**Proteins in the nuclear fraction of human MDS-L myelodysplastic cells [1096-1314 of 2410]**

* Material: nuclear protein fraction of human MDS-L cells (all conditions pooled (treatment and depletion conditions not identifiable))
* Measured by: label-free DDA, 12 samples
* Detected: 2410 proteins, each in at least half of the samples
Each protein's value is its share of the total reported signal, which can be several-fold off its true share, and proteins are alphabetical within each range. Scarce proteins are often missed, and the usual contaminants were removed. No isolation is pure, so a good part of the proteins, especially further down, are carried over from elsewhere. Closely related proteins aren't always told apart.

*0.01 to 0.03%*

| Gene | Description | Known location |
| --- | --- | --- |
| AATF | Protein AATF | nucleus and nucleolus |
| ABCB7 | Iron-sulfur clusters transporter ABCB7, mitochondrial | mitochondrion |
| ACAD9 | Complex I assembly factor ACAD9, mitochondrial | mitochondrion |
| ACADSB | Short/branched chain specific acyl-CoA dehydrogenase, mitochondrial | mitochondrion |
| ACADVL | Very long-chain specific acyl-CoA dehydrogenase, mitochondrial | mitochondrion |
| ACOX1 | Peroxisomal acyl-coenzyme A oxidase 1 | peroxisome |
| ADSS2 | Adenylosuccinate synthetase isozyme 2 | cytoplasm and mitochondrion |
| AGFG1 | Arf-GAP domain and FG repeat-containing protein 1 | nucleus and cytoplasmic vesicle |
| AIMP2 | Aminoacyl tRNA synthase complex-interacting multifunctional protein 2 | cytoplasm and cytosol |
| AKAP1 | A-kinase anchor protein 1, mitochondrial | mitochondrion |
| ANKRD28 | Serine/threonine-protein phosphatase 6 regulatory ankyrin repeat subunit A | nucleus and nucleoplasm |
| ANKRD44 | Serine/threonine-protein phosphatase 6 regulatory ankyrin repeat subunit B |  |
| ANP32E | Acidic leucine-rich nuclear phosphoprotein 32 family member E | cytoplasm and nucleus |
| ANXA11 | Annexin A11 | cytoplasm and melanosome |
| ANXA7 | Annexin A7 |  |
| AP2M1 | AP-2 complex subunit mu | cell membrane and membrane |
| ARCN1 | Coatomer subunit delta | cytoplasm and Golgi |
| ARF6 | ADP-ribosylation factor 6 | cytoplasm and cytosol |
| ARHGAP1 | Rho GTPase-activating protein 1 | cytoplasm |
| ARID2 | AT-rich interactive domain-containing protein 2 | nucleus |
| ARL6IP5 | PRA1 family protein 3 | endoplasmic reticulum and cell membrane |
| ARL8B | ADP-ribosylation factor-like protein 8B | late endosome membrane and lysosome |
| ARPC4 | Actin-related protein 2/3 complex subunit 4 | cytoplasm and cytoskeleton |
| ARRB2 | Beta-arrestin-2 | cytoplasm and nucleus |
| ASH2L | Set1/Ash2 histone methyltransferase complex subunit ASH2 | nucleus |
| BCAT2 | Branched-chain-amino-acid aminotransferase, mitochondrial | mitochondrion |
| BCL2 | Apoptosis regulator Bcl-2 | mitochondrion and nucleus |
| BCL2L13 | Bcl-2-like protein 13 | mitochondrion and nucleus |
| BID | BH3-interacting domain death agonist | cytoplasm and mitochondrion |
| BOLA2 | BolA-like protein 2 | cytoplasm and nucleus |
| BOP1 | Ribosome biogenesis protein BOP1 | nucleus and nucleolus |
| CAPNS1 | Calpain small subunit 1 | cytoplasm and cell membrane |
| CC2D1A | Coiled-coil and C2 domain-containing protein 1A | cytoplasm and nucleus |
| CCDC12 | Coiled-coil domain-containing protein 12 |  |
| CCDC9 | Coiled-coil domain-containing protein 9 |  |
| CDC73 | Parafibromin | nucleus |
| CHD1L | Chromodomain-helicase-DNA-binding protein 1-like | nucleus and chromosome |
| CNOT1 | CCR4-NOT transcription complex subunit 1 | cytoplasm and p-body |
| CNPY3 | Protein canopy homolog 3 | endoplasmic reticulum |
| COQ9 | Ubiquinone biosynthesis protein COQ9, mitochondrial | mitochondrion |
| CORO1C | Coronin-1C | cell membrane and cell projection |
| COX17 | Cytochrome c oxidase copper chaperone | mitochondrion and cytoplasm |
| COX6B1 | Cytochrome c oxidase subunit 6B1 | mitochondrion |
| CSNK2A2 | Casein kinase II subunit alpha' | nucleus and cytoplasm |
| CTPS1 | CTP synthase 1 | cytoplasm and cytosol |
| CYB5B | Cytochrome b5 type B | mitochondrion |
| DDI2 | Protein DDI1 homolog 2 | cytoplasm and cytosol |
| DDX24 | ATP-dependent RNA helicase DDX24 | cytoplasm and nucleus |
| DHX15 | ATP-dependent RNA helicase DHX15 | nucleus and nucleolus |
| DIS3 | Exosome complex exonuclease RRP44 | cytoplasm and nucleus |
| DNAJA2 | DnaJ homolog subfamily A member 2 | membrane |
| DNAJB1 | DnaJ homolog subfamily B member 1 | cytoplasm and nucleus |
| DNAJC2 | DnaJ homolog subfamily C member 2 | nucleus and cytoplasm |
| DNMT1 | DNA (cytosine-5)-methyltransferase 1 | nucleus |
| DPP3 | Dipeptidyl peptidase 3 | cytoplasm and cytosol |
| DSTN | Destrin |  |
| DYNC1LI1 | Cytoplasmic dynein 1 light intermediate chain 1 | cytoplasm and chromosome |
| EIF2B3 | Translation initiation factor eIF2B subunit gamma | cytoplasm and cytosol |
| EIF2B5 | Translation initiation factor eIF2B subunit epsilon | cytoplasm and cytosol |
| EIF3B | Eukaryotic translation initiation factor 3 subunit B | cytoplasm and stress granule |
| EIF3M | Eukaryotic translation initiation factor 3 subunit M | cytoplasm |
| EPB41 | Protein 4.1 | cytoplasm and cytoskeleton |
| ETFA | Electron transfer flavoprotein subunit alpha, mitochondrial | mitochondrion |
| EZR | Ezrin | apical cell membrane and cell projection |
| FADD | FAS-associated death domain protein | cytoplasm |
| FARSA | Phenylalanine--tRNA ligase alpha subunit | cytoplasm |
| FIP1L1 | Pre-mRNA 3'-end-processing factor FIP1 | nucleus |
| FKBP1A | Peptidyl-prolyl cis-trans isomerase FKBP1A | cytoplasm and cytosol |
| FKBP3 | Peptidyl-prolyl cis-trans isomerase FKBP3 | nucleus |
| GAR1 | H/ACA ribonucleoprotein complex subunit 1 | nucleus and nucleolus |
| GIGYF2 | GRB10-interacting GYF protein 2 |  |
| GMIP | GEM-interacting protein |  |
| GOLGA2 | Golgin subfamily A member 2 | Golgi and endoplasmic reticulum |
| GPS1 | COP9 signalosome complex subunit 1 | cytoplasm and nucleus |
| GSPT1 | Eukaryotic peptide chain release factor GTP-binding subunit ERF3A |  |
| GTPBP4 | GTP-binding protein 4 | nucleus and nucleolus |
| HDAC6 | Protein deacetylase HDAC6 | cytoplasm and cytoskeleton |
| HDGFL2 | Hepatoma-derived growth factor-related protein 2 | nucleus and cytoplasm |
| HDLBP | Vigilin | cytoplasm and nucleus |
| HNRNPH3 | Heterogeneous nuclear ribonucleoprotein H3 | nucleus |
| IGF2BP2 | Insulin-like growth factor 2 mRNA-binding protein 2 | nucleus and cytoplasm |
| IK | Protein Red | nucleus and nucleoplasm |
| IRAG2 | Inositol 1,4,5-triphosphate receptor associated 2 | cytoplasm and endoplasmic reticulum |
| IRF2BP1 | Interferon regulatory factor 2-binding protein 1 | nucleus |
| ITGA2B | Integrin alpha-IIb | membrane |
| ITGA4 | Integrin alpha-4 | membrane |
| ITPR2 | Inositol 1,4,5-trisphosphate-gated calcium channel ITPR2 | endoplasmic reticulum and cytoplasmic vesicle |
| KPNA3 | Importin subunit alpha-4 | cytoplasm and nucleus |
| LAMTOR1 | Ragulator complex protein LAMTOR1 | lysosome and late endosome membrane |
| LAMTOR5 | Ragulator complex protein LAMTOR5 | lysosome and cytoplasm |
| LARP1 | La-related protein 1 | cytoplasm and cytoplasmic granule |
| LCLAT1 | Lysocardiolipin acyltransferase 1 | endoplasmic reticulum |
| LIN7C/LIN7A | Protein lin-7 homolog C | cell membrane and basolateral cell membrane |
| LPXN | Leupaxin | cytoplasm and cell junction |
| LRRC40 | Leucine-rich repeat-containing protein 40 |  |
| LRRC59 | Leucine-rich repeat-containing protein 59 | microsome membrane and endoplasmic reticulum |
| LSM4 | U6 snRNA-associated Sm-like protein LSm4 | nucleus |
| LYPLA1 | Acyl-protein thioesterase 1 | cytoplasm and cell membrane |
| MANF | Mesencephalic astrocyte-derived neurotrophic factor | secreted and endoplasmic reticulum |
| MAP2K2 | Dual specificity mitogen-activated protein kinase kinase 2 | cytoplasm and membrane |
| MARCKS | Myristoylated alanine-rich C-kinase substrate | cell membrane and cytoplasm |
| MCRIP1 | Mapk-regulated corepressor-interacting protein 1 | nucleus and cytoplasm |
| METAP2 | Methionine aminopeptidase 2 | cytoplasm |
| MIDEAS | Mitotic deacetylase-associated SANT domain protein | nucleus |
| MPG | DNA-3-methyladenine glycosylase | cytoplasm and mitochondrion |
| MRPS22 | Small ribosomal subunit protein mS22 | mitochondrion |
| MT-CO1 | Cytochrome c oxidase subunit 1 | mitochondrion |
| MTA1 | Metastasis-associated protein MTA1 | nucleus and cytoplasm |
| MTAP | S-methyl-5'-thioadenosine phosphorylase | cytoplasm and nucleus |
| MTOR | Serine/threonine-protein kinase mTOR | lysosome and endoplasmic reticulum |
| MYO18A | Unconventional myosin-XVIIIa | Golgi and cytoplasm |
| NARS2 | Asparaginyl-tRNA synthetase | mitochondrion |
| NCAPD2 | Condensin complex subunit 1 | nucleus and cytoplasm |
| NCBP1 | Nuclear cap-binding protein subunit 1 | nucleus and cytoplasm |
| NDC1 | Nucleoporin NDC1 | nucleus and nuclear pore complex |
| NDUFAF2 | NADH dehydrogenase [ubiquinone] 1 alpha subcomplex assembly factor 2 | mitochondrion |
| NIPBL | Nipped-B-like protein | nucleus and chromosome |
| NIPSNAP1 | Protein NipSnap homolog 1 | mitochondrion |
| NOC3L | Nucleolar complex protein 3 homolog | nucleus and nucleolus |
| NOLC1 | Nucleolar and coiled-body phosphoprotein 1 | nucleus and nucleolus |
| NUCB2 | Nucleobindin-2 | Golgi and membrane |
| NUP205 | Nuclear pore complex protein Nup205 | nucleus and nuclear pore complex |
| NUP43 | Nucleoporin Nup43 | chromosome and centromere |
| NUP50 | Nuclear pore complex protein Nup50 | nucleus and nuclear pore complex |
| OCIAD1 | OCIA domain-containing protein 1 | endosome |
| OSBPL3 | Oxysterol-binding protein-related protein 3 | endoplasmic reticulum and cytoplasm |
| PABPN1 | Polyadenylate-binding protein 2 | nucleus and cytoplasm |
| PAFAH1B1 | Platelet-activating factor acetylhydrolase IB subunit beta | cytoplasm and cytoskeleton |
| PCCB | Propionyl-CoA carboxylase beta chain, mitochondrial | mitochondrion |
| PDCD11 | Protein RRP5 homolog | nucleus and nucleolus |
| PDLIM7 | PDZ and LIM domain protein 7 | cytoplasm and cytoskeleton |
| PDS5A | Sister chromatid cohesion protein PDS5 homolog A | nucleus |
| PDS5B | Sister chromatid cohesion protein PDS5 homolog B | nucleus |
| PDXDC1 | Pyridoxal-dependent decarboxylase domain-containing protein 1 |  |
| PIK3R4 | Phosphoinositide 3-kinase regulatory subunit 4 | late endosome and cytoplasmic vesicle |
| PIN1 | Peptidyl-prolyl cis-trans isomerase NIMA-interacting 1 | nucleus and cytoplasm |
| PIP4K2C | Phosphatidylinositol 5-phosphate 4-kinase type-2 gamma | endoplasmic reticulum and cytoplasm |
| PITPNA | Phosphatidylinositol transfer protein alpha isoform | cytoplasm and nucleus |
| PLEKHO2 | Pleckstrin homology domain-containing family O member 2 |  |
| PNPO | Pyridoxine-5'-phosphate oxidase |  |
| POFUT1 | GDP-fucose protein O-fucosyltransferase 1 | endoplasmic reticulum |
| POGZ | Pogo transposable element with ZNF domain | nucleus and chromosome |
| POLDIP3 | Polymerase delta-interacting protein 3 | nucleus and cytoplasm |
| POLR1D | DNA-directed RNA polymerases I and III subunit RPAC2 | nucleus and nucleolus |
| POLR1G | DNA-directed RNA polymerase I subunit RPA34 | nucleus and nucleolus |
| PPP1CA | Serine/threonine-protein phosphatase PP1-alpha catalytic subunit | cytoplasm and nucleus |
| PPP1CC | Serine/threonine-protein phosphatase PP1-gamma catalytic subunit | cytoplasm and nucleus |
| PPP1R8 | Nuclear inhibitor of protein phosphatase 1 | nucleus and cytoplasm |
| PPP1R9B | Neurabin-2 | cytoplasm and cytoskeleton |
| PPP6C | Serine/threonine-protein phosphatase 6 catalytic subunit | mitochondrion and cytoplasm |
| PREP | Prolyl endopeptidase | cytoplasm |
| PSAP | Prosaposin | lysosome and secreted |
| PSMA4 | Proteasome subunit alpha type-4 | cytoplasm and nucleus |
| PSMD11 | 26S proteasome non-ATPase regulatory subunit 11 | nucleus and cytoplasm |
| PSMD3 | 26S proteasome non-ATPase regulatory subunit 3 |  |
| PSMG1 | Proteasome assembly chaperone 1 | cytoplasm and endoplasmic reticulum |
| PTK7 | Inactive tyrosine-protein kinase 7 | membrane and cell junction |
| PTPA | Serine/threonine-protein phosphatase 2A activator | cytoplasm and nucleus |
| QPCTL | Glutaminyl-peptide cyclotransferase-like protein | Golgi |
| RAB27B | Ras-related protein Rab-27B | membrane and late endosome |
| RAB2A/RAB2B | Ras-related protein Rab-2A | endoplasmic reticulum and melanosome |
| RBM10 | RNA-binding protein 10 | nucleus |
| RBM14 | RNA-binding protein 14 | nucleus and nucleolus |
| RBM15 | RNA-binding protein 15 | nucleus and nucleoplasm |
| RBM17 | Splicing factor 45 | nucleus |
| RBM25 | RNA-binding protein 25 | nucleus and cytoplasm |
| RCN2 | Reticulocalbin-2 | endoplasmic reticulum |
| RIF1 | Telomere-associated protein RIF1 | nucleus and chromosome |
| RNASET2 | Ribonuclease T2 | secreted and lysosome |
| RPL31 | Large ribosomal subunit protein eL31 | cytoplasm |
| RPS5 | Small ribosomal subunit protein uS7 | cytoplasm and nucleus |
| SASH3 | SAM and SH3 domain-containing protein 3 |  |
| SCAF8 | SR-related and CTD-associated factor 8 | nucleus |
| SEC23B | Protein transport protein Sec23B | cytoplasmic vesicle and copii-coated vesicle membrane |
| SF3B4 | Splicing factor 3B subunit 4 | nucleus |
| SH3KBP1 | SH3 domain-containing kinase-binding protein 1 | cytoplasm and cytoskeleton |
| SLC16A3 | Monocarboxylate transporter 4 | cell membrane and basolateral cell membrane |
| SLC7A5 | Large neutral amino acids transporter small subunit 1 | apical cell membrane and cell membrane |
| SMARCA2 | SWI/SNF-related matrix-associated actin-dependent regulator of chromatin subfamily A member 2 | nucleus |
| SMARCA4 | SWI/SNF-related matrix-associated actin-dependent regulator of chromatin subfamily A member 4 | nucleus |
| SMARCD2 | SWI/SNF-related matrix-associated actin-dependent regulator of chromatin subfamily D member 2 | nucleus |
| SNW1 | SNW domain-containing protein 1 | nucleus |
| SNX5 | Sorting nexin-5 | endosome and early endosome |
| SRPK1 | SRSF protein kinase 1 | cytoplasm and nucleus |
| STK10 | Serine/threonine-protein kinase 10 | cell membrane |
| STX4 | Syntaxin-4 | cell membrane and cell projection |
| SUGT1 | Protein SGT1 homolog | cytoplasm and nucleus |
| SUN2 | SUN domain-containing protein 2 | nucleus and endosome membrane |
| TARDBP | TAR DNA-binding protein 43 | nucleus and cytoplasm |
| TBL3 | Transducin beta-like protein 3 | nucleus and nucleolus |
| TCERG1 | Transcription elongation regulator 1 | nucleus |
| TEX10 | Testis-expressed protein 10 | nucleus and nucleoplasm |
| THOC1 | THO complex subunit 1 | nucleus and nucleoplasm |
| THOC3 | THO complex subunit 3 | nucleus |
| TIAL1 | Nucleolysin TIAR | nucleus and cytoplasm |
| TLK1 | Serine/threonine-protein kinase tousled-like 1 | nucleus |
| TM9SF4 | Transmembrane 9 superfamily member 4 | membrane and Golgi |
| TMED10 | Transmembrane emp24 domain-containing protein 10 | endoplasmic reticulum and Golgi |
| TMOD3 | Tropomodulin-3 | cytoplasm and cytoskeleton |
| TMX2 | Thioredoxin-related transmembrane protein 2 | endoplasmic reticulum and mitochondrion |
| TXNRD2 | Thioredoxin reductase 2, mitochondrial | mitochondrion |
| UBE2O | (E3-independent) E2 ubiquitin-conjugating enzyme | cytoplasm and nucleus |
| UBQLN1 | Ubiquilin-1 | cytoplasm and nucleus |
| UBR5 | E3 ubiquitin-protein ligase UBR5 | nucleus and cytoplasm |
| UBXN4 | UBX domain-containing protein 4 | endoplasmic reticulum and nucleus |
| UGGT1 | UDP-glucose:glycoprotein glucosyltransferase 1 | endoplasmic reticulum |
| UPF3B | Regulator of nonsense transcripts 3B | nucleus and cytoplasm |
| URI1 | Unconventional prefoldin RPB5 interactor 1 | nucleus and cytoplasm |
| USP39 | Ubiquitin carboxyl-terminal hydrolase 39 | nucleus |
| VBP1 | Prefoldin subunit 3 | cytoplasm and nucleus |
| VPS28 | Vacuolar protein sorting-associated protein 28 homolog | cell membrane and late endosome membrane |
| VTA1 | Vacuolar protein sorting-associated protein VTA1 homolog | cytoplasm and endosome membrane |
| WASF2 | Actin-binding protein WASF2 | cytoplasm and cytoskeleton |
| WDR36 | WD repeat-containing protein 36 | nucleus and nucleolus |
| XPO7 | Exportin-7 | cytoplasm and nucleus |
| YTHDF3 | YTH domain-containing family protein 3 | cytoplasm and cytosol |
| ZC3H15 | Zinc finger CCCH domain-containing protein 15 | cytoplasm and nucleus |
| ZNF330 | Zinc finger protein 330 | nucleus and nucleolus |
| ZPR1 | Zinc finger protein ZPR1 | nucleus and nucleolus |